== NCU11251 – Pre-mRNA splicing factor, variant in Neurospora crassa ==

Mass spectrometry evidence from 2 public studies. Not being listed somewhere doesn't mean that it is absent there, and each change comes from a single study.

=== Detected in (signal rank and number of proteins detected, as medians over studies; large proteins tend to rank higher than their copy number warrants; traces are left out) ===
* conidia	no. 1500 of 3600 (1 study)
* cultured cells	no. 2400 of 3600 (1 study)
* mycelium	no. 2400 of 3600 (1 study)